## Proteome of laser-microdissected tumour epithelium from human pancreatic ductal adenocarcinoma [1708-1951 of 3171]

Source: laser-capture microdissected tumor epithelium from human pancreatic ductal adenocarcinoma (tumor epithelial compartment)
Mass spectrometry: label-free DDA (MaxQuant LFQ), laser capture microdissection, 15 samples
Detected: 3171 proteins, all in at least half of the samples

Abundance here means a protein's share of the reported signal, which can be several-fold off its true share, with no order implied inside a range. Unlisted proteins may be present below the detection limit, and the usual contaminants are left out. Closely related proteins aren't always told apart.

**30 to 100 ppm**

ABHD11
ACADSB
ACOT1/ACOT2
ACSF2
ACSS1
ACTR1B
ADPRS
AGL
AK3
ALAD
ALDH6A1
AMBP
AP2S1
APOL2
APPL1
ARFGEF1
ARG1
ARHGEF1
ATAD1
ATP1B3
ATP6V1G1/ATP6V1G2
BASP1
BCAT2
BCS1L
C1S
CANT1
CARHSP1
CASP1/CARD16
CAV1/CAV3
CBFB
CD81
CDS2
CDV3
CERS2
CHDH
CHP1
CIRBP
CKAP5
CLIP1
COG3
COPG2
COQ9
CORO2A
COX20
CPSF6
CPSF7
CRABP2
CRTAP
CRYL1
CST3
CTBP2
CTNNA2
CUL3
CUL4A
CYBA
DARS2
DCXR
DDX18
DHCR7
DHRS9
DIS3
DNAJC11
DNAJC8
DPT
DSC2
DYNLL1
EBNA1BP2
ECHDC1
ECPAS
EIF3H
EIF5B
EMC2
EMC3
EPS8
EPS8L1
ERLIN1
EXOC4
EXOC5
EXOC7
FAP
FKBP11
FLNC
FTSJ3
GAA
GAK
GALK1
GAR1
GCNT3
GMPPA
GNA11
GNA13
GOLGA2
GOSR1
GPD1L
GPX4
GRPEL1
GSDMD
GTPBP4
GYG1
H1-2
HAGH
HID1
HINT2
HIP1R
HKDC1
HNRNPLL
HPCAL1/HPCA
HS1BP3
HTATSF1
IER3IP1
IGFBP7
ILVBL
ISOC1
ITGA1
ITGA3
ITPRID2
KLC4
KPNA4
KPNA6/KPNA5
LIN7C/LIN7A/LIN7B
LNPEP
LPCAT3
LRPAP1
LSM6
LSM8
LUC7L3
LYN
MAIP1
MAP2K1
MARCKSL1
MARK2
MCM5
MCM6
MGAT3
MMP7
MRE11
MRPL13
MRTO4
MSH2
MTARC2/MTARC1
MTREX
MUC6
NAA15
NADK2
NAE1
NAT10
NAXD
NCBP1
NCSTN
NDUFA2
NDUFS4
NMI
NPLOC4
NPTN
NUP98
OAT
OSTF1
OXCT1/OXCT2
PABPN1/BCL2L2/PABPN1L
PAK1
PAWR
PCCA
PCSK1N
PCYT1A/PCYT1B
PDHX
PDLIM4
PFDN2
PIGS
PKN2
PLEKHA6
PLRG1
PMVK
PNN
PPIL1
PRKCD
PRPF4
PRPF40A
PRXL2A
PSIP1
PSMB5
PTBP3
PTGFRN
PTGR1
PTK7
PTPN23
QSOX1
RABGGTA
RAD21/RAD21L1
RAP1GDS1
RBM12
RBM3
RDH14
RHOT2
RNF40
SARNP
SARS2
SCRIB
SDF4
SEL1L
SELENOF
SF3B4
SF3B6
SH3BGRL
SH3KBP1
SLC27A1
SMARCE1
SMS
SNAP23
SNRPB/SNRPN
SNRPB2
SNX12
SNX5
SNX9
SON
SSH3
STXBP3
SUMO2/SUMO4/SUMO3
SURF4
TIMM44
TIMM50
TIMM8A
TM9SF1
TMED1
TOLLIP
TOMM40
TP53BP1
TRIP10
TRIP11
TUBB8
TXLNA
U2SURP
UBE2V2
UCHL1
UCHL5
USP10
USP39
VPS26B
VWA8
WASF2
WDFY1
WDR77
XPO7
ZC3H15
ZMPSTE24